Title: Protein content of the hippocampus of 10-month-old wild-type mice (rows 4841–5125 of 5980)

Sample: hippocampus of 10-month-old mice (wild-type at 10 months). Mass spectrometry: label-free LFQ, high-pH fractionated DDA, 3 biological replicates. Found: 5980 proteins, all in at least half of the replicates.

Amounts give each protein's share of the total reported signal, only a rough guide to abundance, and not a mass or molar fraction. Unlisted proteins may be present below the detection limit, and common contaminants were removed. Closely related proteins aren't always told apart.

- B630019K06Rik: 2.8 ppm
- Ogfod1: 2.7 ppm
- Phactr3: 2.7 ppm
- Ccdc43: 2.7 ppm
- Frs2: 2.7 ppm
- Trmt61a: 2.7 ppm
- Tbl1x: 2.7 ppm
- Ulk3: 2.7 ppm
- Sh3bp1: 2.7 ppm
- Mrps24: 2.7 ppm
- Abca2: 2.7 ppm
- Mrpl27: 2.7 ppm
- Slitrk1: 2.7 ppm
- Fgfr1: 2.7 ppm
- Tenm1: 2.7 ppm
- Dr1: 2.7 ppm
- Cnot3: 2.7 ppm
- Slc39a11: 2.7 ppm
- Mavs: 2.7 ppm
- Rrm2: 2.7 ppm
- Dbr1: 2.7 ppm
- Sdf2l1: 2.7 ppm
- Utp11: 2.7 ppm
- Qtrt2: 2.7 ppm
- Arid1b: 2.7 ppm
- Slc5a3: 2.7 ppm
- Fgfr1op2: 2.7 ppm
- Mov10: 2.7 ppm
- Rab28: 2.7 ppm
- Map4k2: 2.7 ppm
- Slc6a15: 2.7 ppm
- Tmem70: 2.7 ppm
- Lypd1: 2.7 ppm
- Rasgrp2: 2.7 ppm
- Tmem97: 2.7 ppm
- Abtb3: 2.7 ppm
- Mtres1: 2.7 ppm
- Tub: 2.7 ppm
- Rtn2: 2.7 ppm
- Itih1: 2.7 ppm
- Ube2f: 2.7 ppm
- Mbd3: 2.7 ppm
- Ikbkb: 2.7 ppm
- Dpy19l3: 2.7 ppm
- Erbb4: 2.6 ppm
- Dgat1: 2.6 ppm
- Pcmtd1: 2.6 ppm
- Cstf3: 2.6 ppm
- Tmem186: 2.6 ppm
- Rnf170: 2.6 ppm
- Qrich1: 2.6 ppm
- Slc25a40: 2.6 ppm
- Otud7a: 2.6 ppm
- Snx18: 2.6 ppm
- Lmcd1: 2.6 ppm
- Ipcef1: 2.6 ppm
- Arhgef28: 2.6 ppm
- Minpp1: 2.6 ppm
- Ednrb: 2.6 ppm
- Fer: 2.6 ppm
- Tmed5: 2.6 ppm
- Elac2: 2.6 ppm
- Ehmt1: 2.6 ppm
- Uvrag: 2.6 ppm
- Ppm1l: 2.6 ppm
- Ccnb1: 2.6 ppm
- Gtf2f1: 2.6 ppm
- Smndc1: 2.6 ppm
- Mrps6: 2.6 ppm
- Mcur1: 2.6 ppm
- Ercc3: 2.6 ppm
- Saal1: 2.6 ppm
- Syvn1: 2.6 ppm
- Usp30: 2.6 ppm
- Iglon5: 2.6 ppm
- Plxnb3: 2.6 ppm
- Clstn3: 2.6 ppm
- Rbm5: 2.6 ppm
- Fam234a: 2.6 ppm
- Ppp1r14c: 2.6 ppm
- Abcb11: 2.6 ppm
- Rtf1: 2.6 ppm
- Txndc15: 2.6 ppm
- Aldh3b2: 2.6 ppm
- Ctsf: 2.6 ppm
- Tmem87a: 2.6 ppm
- Npepl1: 2.6 ppm
- Frmd4a: 2.6 ppm
- Pld2: 2.5 ppm
- Dennd11: 2.5 ppm
- Trpm3: 2.5 ppm
- Nudt17: 2.5 ppm
- Mtus2: 2.5 ppm
- Cyp39a1: 2.5 ppm
- Lgmn: 2.5 ppm
- Galnt17: 2.5 ppm
- Hacd2: 2.5 ppm
- Mpped2: 2.5 ppm
- Nup188: 2.5 ppm
- Tmem47: 2.5 ppm
- Mitochondrial protein C2orf69 homolog (Q9D9H8): 2.5 ppm
- Wwc1: 2.5 ppm
- Tmem214: 2.5 ppm
- Mrpl48: 2.5 ppm
- Rnf112: 2.5 ppm
- Pcbd2: 2.5 ppm
- Serinc5: 2.5 ppm
- Pum2: 2.5 ppm
- Mrpl50: 2.5 ppm
- Abcc4: 2.5 ppm
- Dock11: 2.5 ppm
- Tma7: 2.5 ppm
- Dnajc30: 2.5 ppm
- Phkg1: 2.5 ppm
- Celf5: 2.5 ppm
- Psd2: 2.5 ppm
- Rigi: 2.5 ppm
- Pold2: 2.5 ppm
- Fbxl4: 2.5 ppm
- B3gat3: 2.5 ppm
- Atp6v0d2: 2.5 ppm
- Pxn: 2.5 ppm
- Cptp: 2.5 ppm
- Scn3b: 2.4 ppm
- Tbc1d23: 2.4 ppm
- Gpr162: 2.4 ppm
- Itpr3: 2.4 ppm
- Cux1: 2.4 ppm
- Sun1: 2.4 ppm
- Stx18: 2.4 ppm
- Dcun1d3: 2.4 ppm
- Arap2: 2.4 ppm
- Pbxip1: 2.4 ppm
- Fhip2a: 2.4 ppm
- Fdx2: 2.4 ppm
- Hmg20a: 2.4 ppm
- Ncoa1: 2.4 ppm
- Ptdss2: 2.4 ppm
- Ikbkg: 2.4 ppm
- Ptar1: 2.4 ppm
- Rpgr: 2.4 ppm
- Rmnd5a: 2.4 ppm
- Tm7sf2: 2.4 ppm
- Rapgefl1: 2.4 ppm
- Dennd1a: 2.4 ppm
- Guf1: 2.4 ppm
- Garnl3: 2.4 ppm
- Nenf: 2.4 ppm
- Myo1b: 2.4 ppm
- Kif1b: 2.4 ppm
- Alg1: 2.4 ppm
- Hspa14: 2.4 ppm
- Sco1: 2.4 ppm
- Asic1: 2.4 ppm
- Ankzf1: 2.4 ppm
- Tpmt: 2.4 ppm
- Nudt16l1: 2.4 ppm
- Xrcc1: 2.4 ppm
- Rpap1: 2.3 ppm
- Cpne8: 2.3 ppm
- Zmym4: 2.3 ppm
- Micall1: 2.3 ppm
- Ctcf: 2.3 ppm
- Rps6ka4: 2.3 ppm
- Nsa2: 2.3 ppm
- Col12a1: 2.3 ppm
- Tmem106b: 2.3 ppm
- Ttc38: 2.3 ppm
- Ptprr: 2.3 ppm
- Gca: 2.3 ppm
- Utp23: 2.3 ppm
- Prom1: 2.3 ppm
- Dhx33: 2.3 ppm
- Tbr1: 2.3 ppm
- Rrp8: 2.3 ppm
- Faim: 2.3 ppm
- Mta3: 2.3 ppm
- Slc38a1: 2.3 ppm
- Fhit: 2.3 ppm
- Stac2: 2.3 ppm
- Mtmr10: 2.3 ppm
- Derpc: 2.3 ppm
- Amfr: 2.3 ppm
- Golga1: 2.3 ppm
- Zfyve9: 2.3 ppm
- Fip1l1: 2.3 ppm
- Ptbp3: 2.3 ppm
- Nup85: 2.3 ppm
- Ptpn2: 2.3 ppm
- Maged2: 2.3 ppm
- Wls: 2.3 ppm
- Cutc: 2.2 ppm
- Ubash3b: 2.2 ppm
- Nptx2: 2.2 ppm
- Map3k7: 2.2 ppm
- Get1: 2.2 ppm
- Spata2: 2.2 ppm
- Rnaset2b: 2.2 ppm
- Chdh: 2.2 ppm
- Pofut1: 2.2 ppm
- Sirt3: 2.2 ppm
- Znf22: 2.2 ppm
- Borcs6: 2.2 ppm
- Crip1: 2.2 ppm
- Slc25a29: 2.2 ppm
- Grm8: 2.2 ppm
- Med15: 2.2 ppm
- Mcrip1: 2.2 ppm
- Sdhaf2: 2.2 ppm
- Cfap20: 2.2 ppm
- Rps6kc1: 2.2 ppm
- Fam20b: 2.2 ppm
- S1pr5: 2.2 ppm
- Usp20: 2.2 ppm
- Pbld1: 2.2 ppm
- Tut7: 2.2 ppm
- Abhd17c: 2.2 ppm
- Mrpl55: 2.2 ppm
- Pzp: 2.2 ppm
- Cog3: 2.2 ppm
- Larp7: 2.2 ppm
- Terf2: 2.2 ppm
- Sat2: 2.2 ppm
- Arhgap20: 2.2 ppm
- Tmem63a: 2.2 ppm
- Fbxo42: 2.2 ppm
- Ncapd3: 2.2 ppm
- Thyn1: 2.2 ppm
- Nup37: 2.2 ppm
- Ldlr: 2.2 ppm
- Dok6: 2.2 ppm
- Nes: 2.2 ppm
- Prpf40a: 2.2 ppm
- Mmp17: 2.1 ppm
- Flrt3: 2.1 ppm
- Abca5: 2.1 ppm
- Adi1: 2.1 ppm
- Sez6: 2.1 ppm
- Mrpl57: 2.1 ppm
- Lipt2: 2.1 ppm
- Akap8l: 2.1 ppm
- Bcl11a: 2.1 ppm
- Entpd1: 2.1 ppm
- Etnk1: 2.1 ppm
- Bag4: 2.1 ppm
- Hmgn5: 2.1 ppm
- Camk2n1: 2.1 ppm
- Grm4: 2.1 ppm
- Aoc3: 2.1 ppm
- Slitrk3: 2.1 ppm
- Tmem178a: 2.1 ppm
- Uhrf2: 2.1 ppm
- Vkorc1l1: 2.1 ppm
- Plin4: 2.1 ppm
- Thoc7: 2.1 ppm
- Snx14: 2.1 ppm
- Carnmt1: 2.1 ppm
- Nubp2: 2.1 ppm
- Kctd10: 2.1 ppm
- Gan: 2.1 ppm
- Cnnm3: 2.1 ppm
- Exd2: 2.1 ppm
- Mvb12a: 2.1 ppm
- Yif1a: 2.1 ppm
- Gpc6: 2.1 ppm
- Ears2: 2.1 ppm
- Tex10: 2.1 ppm
- Mepce: 2.1 ppm
- Raf1: 2.1 ppm
- Cnot4: 2.1 ppm
- Tbc1d7: 2.1 ppm
- Xab2: 2.1 ppm
- Ccnyl1: 2.1 ppm
- Champ1: 2.1 ppm
- Lmf1: 2.1 ppm
- Pcif1: 2.1 ppm
- Ppp1r37: 2 ppm
- Dynlt1: 2 ppm
- Igf2r: 2 ppm
- Rhbdd2: 2 ppm
- Gdap2: 2 ppm
- Fam98c: 2 ppm
- Commd6: 2 ppm
- Supt6h: 2 ppm
- Plxna3: 2 ppm